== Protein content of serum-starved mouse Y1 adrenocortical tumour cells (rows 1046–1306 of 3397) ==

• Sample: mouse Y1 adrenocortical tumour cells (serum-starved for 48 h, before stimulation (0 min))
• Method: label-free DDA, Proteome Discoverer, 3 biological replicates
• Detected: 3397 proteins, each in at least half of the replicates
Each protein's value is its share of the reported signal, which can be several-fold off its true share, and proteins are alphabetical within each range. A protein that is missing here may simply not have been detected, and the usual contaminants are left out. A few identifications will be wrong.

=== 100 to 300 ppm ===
symbol	protein_name
Acat2	Acetyl-CoA acetyltransferase, cytosolic
Aldh9a1	4-trimethylaminobutyraldehyde dehydrogenase
Api5	Apoptosis inhibitor 5
Arf4	ADP-ribosylation factor 4
Ccar1	Cell division cycle and apoptosis regulator protein 1
Cdc5l	Cell division cycle 5-like protein
Cisd1	CDGSH iron-sulfur domain-containing protein 1
Ddx39a	ATP-dependent RNA helicase DDX39A
Ebna1bp2	Probable rRNA-processing protein EBP2
Eif2s2	Eukaryotic translation initiation factor 2 subunit 2
Eif3e	Eukaryotic translation initiation factor 3 subunit E
Hnrnpul1	Heterogeneous nuclear ribonucleoprotein U-like protein 1
Iscu	Iron-sulfur cluster assembly enzyme ISCU
Lbr	Delta(14)-sterol reductase LBR
Lgmn	Legumain
Lman1	Protein ERGIC-53
Macf1	Microtubule-actin cross-linking factor 1, isoforms 1/2/3/4
Mcm2	DNA replication licensing factor MCM2
Mrpl39	Large ribosomal subunit protein mL39
Mrps27	Small ribosomal subunit protein mS27
Mrps7	Small ribosomal subunit protein uS7m
Mthfd2	Bifunctional methylenetetrahydrofolate dehydrogenase/cyclohydrolase, mitochondrial
Mtrex	Exosome RNA helicase MTR4
Ndufs8	NADH dehydrogenase [ubiquinone] iron-sulfur protein 8, mitochondrial
Nipsnap1	Protein NipSnap homolog 1
Nsfl1c	NSFL1 cofactor p47
Psmd14	26S proteasome non-ATPase regulatory subunit 14
Rab8a	Ras-related protein Rab-8A
Sbds	Ribosome maturation protein SBDS
Sco2	Protein SCO2 homolog, mitochondrial
Sec31a	Protein transport protein Sec31A
Sec62	Translocation protein SEC62
Septin9	Septin-9
Stt3b	Dolichyl-diphosphooligosaccharide--protein glycosyltransferase subunit STT3B
Taco1	Translational activator of cytochrome c oxidase 1
Tmx1	Thioredoxin-related transmembrane protein 1
Tomm22	Mitochondrial import receptor subunit TOM22 homolog
Tpd52l2	Tumor protein D54
Tpp1	Tripeptidyl-peptidase 1
U2surp	U2 snRNP-associated SURP motif-containing protein
Vps29	Vacuolar protein sorting-associated protein 29

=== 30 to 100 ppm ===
gene	protein
Abcb7	Iron-sulfur clusters transporter ABCB7, mitochondrial
Abcf1	ATP-binding cassette sub-family F member 1
Abhd12	Lysophosphatidylserine lipase ABHD12
Acad10	Acyl-CoA dehydrogenase family member 10
Aco1	Cytoplasmic aconitate hydratase
Actl6a	Actin-like protein 6A
Adsl	Adenylosuccinate lyase
Akr7a2	Aflatoxin B1 aldehyde reductase member 2
Aldh1l2	Mitochondrial 10-formyltetrahydrofolate dehydrogenase
Alg2	Alpha-1,3/1,6-mannosyltransferase ALG2
Anpep	Aminopeptidase N
Anxa11	Annexin A11
Apool	MICOS complex subunit Mic27
Arhgap6	Rho GTPase-activating protein 6
Atp13a1	Endoplasmic reticulum transmembrane helix translocase
Atp6v0a1	V-type proton ATPase 116 kDa subunit a 1
Atp6v1d	V-type proton ATPase subunit D
Atp6v1f	V-type proton ATPase subunit F
Atp6v1h	V-type proton ATPase subunit H
Banf1	Barrier-to-autointegration factor
Bax	Apoptosis regulator BAX
Bcas2	Pre-mRNA-splicing factor SPF27
Bckdhb	2-oxoisovalerate dehydrogenase subunit beta, mitochondrial
Blvrb	Flavin reductase (NADPH)
Bpnt1	3'(2'),5'-bisphosphate nucleotidase 1
Bpnt2	Golgi-resident adenosine 3',5'-bisphosphate 3'-phosphatase
Brix1	Ribosome biogenesis protein BRX1 homolog
Bub3	Mitotic checkpoint protein BUB3
Capg	Macrophage-capping protein
Cdk5rap3	CDK5 regulatory subunit-associated protein 3
Cherp	Calcium homeostasis endoplasmic reticulum protein
Chid1	Chitinase domain-containing protein 1
Chtop	Chromatin target of PRMT1 protein
Cisd3	CDGSH iron-sulfur domain-containing protein 3, mitochondrial
Clpb	Mitochondrial disaggregase
Cmc1	COX assembly mitochondrial protein homolog
Cnpy3	Protein canopy homolog 3
Comt	Catechol O-methyltransferase
Comtd1	Catechol O-methyltransferase domain-containing protein 1
Cope	Coatomer subunit epsilon
Coq6	Ubiquinone biosynthesis monooxygenase COQ6, mitochondrial
Coro1c	Coronin-1C
Cox7c	Cytochrome c oxidase subunit 7C, mitochondrial
Cpne1	Copine-1
Cpne3	Copine-3
Crat	Carnitine O-acetyltransferase
Csnk2a2	Casein kinase II subunit alpha'
Cstb	Cystatin-B
Ctsl	Procathepsin L
Dars2	Aspartate--tRNA ligase, mitochondrial
Ddt	D-dopachrome decarboxylase
Ddx1	ATP-dependent RNA helicase DDX1
Ddx47	Probable ATP-dependent RNA helicase DDX47
Dhodh	Dihydroorotate dehydrogenase (quinone), mitochondrial
Dhrs1	Dehydrogenase/reductase SDR family member 1
Dnajc8	DnaJ homolog subfamily C member 8
Dnm2	Dynamin-2
Dnpep	Aspartyl aminopeptidase
Dpy30	Protein dpy-30 homolog
Dtymk	Thymidylate kinase
Eif3g	Eukaryotic translation initiation factor 3 subunit G
Eif6	Eukaryotic translation initiation factor 6
Eno3	Beta-enolase
Entpd5	Ectonucleoside triphosphate diphosphohydrolase 5
Esyt2	Extended synaptotagmin-2
Etf1	Eukaryotic peptide chain release factor subunit 1
Exosc10	Exosome complex component 10
Faf2	FAS-associated factor 2
Fam3c	Protein FAM3C
Fkbp1a	Peptidyl-prolyl cis-trans isomerase FKBP1A
Fkbp2	Peptidyl-prolyl cis-trans isomerase FKBP2
Fundc2	FUN14 domain-containing protein 2
Gbe1	1,4-alpha-glucan-branching enzyme
Gcsh	Glycine cleavage system H protein, mitochondrial
Gfm2	Ribosome-releasing factor 2, mitochondrial
Ggt5	Glutathione hydrolase 5 proenzyme
Glod4	Glyoxalase domain-containing protein 4
Glyr1	Cytokine-like nuclear factor N-PAC
Gnb1	Guanine nucleotide-binding protein G(I)/G(S)/G(T) subunit beta-1
Gpc4	Glypican-4
Gpd1l	Glycerol-3-phosphate dehydrogenase 1-like protein
Gpx8	Probable glutathione peroxidase 8
Gsr	Glutathione reductase, mitochondrial
H6pd	GDH/6PGL endoplasmic bifunctional protein
Hars2	Histidine--tRNA ligase, mitochondrial
Hcfc1	Host cell factor 1
Hdhd3	Haloacid dehalogenase-like hydrolase domain-containing protein 3
Hexb	Beta-hexosaminidase subunit beta
Hnrnpll	Heterogeneous nuclear ribonucleoprotein L-like
Hprt1	Hypoxanthine-guanine phosphoribosyltransferase
Ik	Protein Red
Ipo5	Importin-5
Ipo7	Importin-7
Ipo8	Importin-8
Isg20l2	Interferon-stimulated 20 kDa exonuclease-like 2
Isoc2a	Isochorismatase domain-containing protein 2A
Itga5	Integrin alpha-5
Kif5b	Kinesin-1 heavy chain
Lamtor3	Ragulator complex protein LAMTOR3
Lamtor5	Ragulator complex protein LAMTOR5
Lyar	Cell growth-regulating nucleolar protein
Lypla1	Acyl-protein thioesterase 1
Man1a2	Mannosyl-oligosaccharide 1,2-alpha-mannosidase IB
Mesd	LRP chaperone MESD
Metap1	Methionine aminopeptidase 1
Mov10	Putative helicase MOV-10
Mpst	3-mercaptopyruvate sulfurtransferase
Mrpl13	Large ribosomal subunit protein uL13m
Mrpl37	Large ribosomal subunit protein mL37
Mrpl45	Large ribosomal subunit protein mL45
Mrpl46	Large ribosomal subunit protein mL46
Mrps31	Small ribosomal subunit protein mS31
Mrps34	Small ribosomal subunit protein mS34
Mrps9	Small ribosomal subunit protein uS9m
Mtdh	Protein LYRIC
Mtfr1l	Mitochondrial fission regulator 1-like
Mtx1	Metaxin-1
Myg1	MYG1 exonuclease
Myl12b	Myosin regulatory light chain 12B
Myo18a	Unconventional myosin-XVIIIa
Myo7a	Unconventional myosin-VIIa
Nans	N-acetylneuraminate-9-phosphate synthase
Nars1	Asparagine--tRNA ligase, cytoplasmic
Nasp	Nuclear autoantigenic sperm protein
Naxe	NAD(P)H-hydrate epimerase
Ncoa5	Nuclear receptor coactivator 5
Ndufa6	NADH dehydrogenase [ubiquinone] 1 alpha subcomplex subunit 6
Ndufb3	NADH dehydrogenase [ubiquinone] 1 beta subcomplex subunit 3
Ndufb5	NADH dehydrogenase [ubiquinone] 1 beta subcomplex subunit 5, mitochondrial
Ndufb6	NADH dehydrogenase [ubiquinone] 1 beta subcomplex subunit 6
Ndufb8	NADH dehydrogenase [ubiquinone] 1 beta subcomplex subunit 8, mitochondrial
Ndufb9	NADH dehydrogenase [ubiquinone] 1 beta subcomplex subunit 9
Ndufs6	NADH dehydrogenase [ubiquinone] iron-sulfur protein 6, mitochondrial
Ndufs7	NADH dehydrogenase [ubiquinone] iron-sulfur protein 7, mitochondrial
Nedd8	Ubiquitin-like protein NEDD8
Nfu1	NFU1 iron-sulfur cluster scaffold homolog, mitochondrial
Nifk	MKI67 FHA domain-interacting nucleolar phosphoprotein
Nol11	Nucleolar protein 11
Npm3	Nucleoplasmin-3
Nubpl	Iron-sulfur cluster transfer protein NUBPL
Nup107	Nuclear pore complex protein Nup107
Nxf1	Nuclear RNA export factor 1
Otub1	Ubiquitin thioesterase OTUB1
P3h1	Prolyl 3-hydroxylase 1
Pak1ip1	p21-activated protein kinase-interacting protein 1
Pdap1	28 kDa heat- and acid-stable phosphoprotein
Pdcd5	Programmed cell death protein 5
Pde12	2',5'-phosphodiesterase 12
Pdhx	Pyruvate dehydrogenase protein X component, mitochondrial
Pdia5	Protein disulfide-isomerase A5
Pds5b	Sister chromatid cohesion protein PDS5 homolog B
Pecr	Peroxisomal trans-2-enoyl-CoA reductase
Pes1	Pescadillo homolog
Pfdn2	Prefoldin subunit 2
Pfkm	ATP-dependent 6-phosphofructokinase, muscle type
Pfn2	Profilin-2
Pgrmc2	Membrane-associated progesterone receptor component 2
Pnn	Pinin
Pofut1	GDP-fucose protein O-fucosyltransferase 1
Polr1g	DNA-directed RNA polymerase I subunit RPA34
Ppfibp1	Liprin-beta-1
Ppm1g	Protein phosphatase 1G
Ppp2ca	Serine/threonine-protein phosphatase 2A catalytic subunit alpha isoform
Preb	Guanine nucleotide-exchange factor SEC12
Prkcd	Protein kinase C delta type
Prpf40a	Pre-mRNA-processing factor 40 homolog A
Psmd4	26S proteasome non-ATPase regulatory subunit 4
Psmd5	26S proteasome non-ATPase regulatory subunit 5
Psme3	Proteasome activator complex subunit 3
Ptbp2	Polypyrimidine tract-binding protein 2
Ptma	Prothymosin alpha
Rab5c	Ras-related protein Rab-5C
Rbbp4	Histone-binding protein RBBP4
Rpf2	Ribosome production factor 2 homolog
Rtn3	Reticulon-3
RTRAF	RNA transcription, translation and transport factor protein
Samhd1	Deoxynucleoside triphosphate triphosphohydrolase SAMHD1
Sardh	Sarcosine dehydrogenase, mitochondrial
Scd3	Acyl-CoA desaturase 3
Sec11a	Signal peptidase complex catalytic subunit SEC11A
Sec63	Translocation protein SEC63 homolog
Skp1	S-phase kinase-associated protein 1
Slc12a7	Solute carrier family 12 member 7
Slc39a7	Zinc transporter SLC39A7
Slirp	SRA stem-loop-interacting RNA-binding protein, mitochondrial
Smarca4	SWI/SNF-related matrix-associated actin-dependent regulator of chromatin subfamily A member 4
Smchd1	Structural maintenance of chromosomes flexible hinge domain-containing protein 1
Smu1	WD40 repeat-containing protein SMU1
Snrpa	U1 small nuclear ribonucleoprotein A
Snx6	Sorting nexin-6
Son	Protein SON
Sparc	SPARC
Srpra	Signal recognition particle receptor subunit alpha
Srsf9	Serine/arginine-rich splicing factor 9
Stk38l	Serine/threonine-protein kinase 38-like
Sub1	Activated RNA polymerase II transcriptional coactivator p15
Sumo1	Small ubiquitin-related modifier 1
Tapbp	Tapasin
Tcof1	Treacle protein
Tdrkh	Tudor and KH domain-containing protein
Tmed2	Transmembrane emp24 domain-containing protein 2
Tmem176b	Transmembrane protein 176B
Tomm40	Mitochondrial import receptor subunit TOM40 homolog
Top2b	DNA topoisomerase 2-beta
Tp53bp1	TP53-binding protein 1
Tpst2	Protein-tyrosine sulfotransferase 2
Trnt1	CCA tRNA nucleotidyltransferase 1, mitochondrial
Ttll12	Tubulin--tyrosine ligase-like protein 12
Tuba1c	Tubulin alpha-1C chain
Tuba3a	Tubulin alpha-3 chain
Tubb4a	Tubulin beta-4A chain
U2af1	Splicing factor U2AF 35 kDa subunit
U2af2	Splicing factor U2AF 65 kDa subunit
Ube2k	Ubiquitin-conjugating enzyme E2 K
Uchl3	Ubiquitin carboxyl-terminal hydrolase isozyme L3
Utp4	U3 small nucleolar RNA-associated protein 4 homolog
Vldlr	Very low-density lipoprotein receptor
Vps35	Vacuolar protein sorting-associated protein 35
Yme1l1	ATP-dependent zinc metalloprotease YME1L1
Ywhab	14-3-3 protein beta/alpha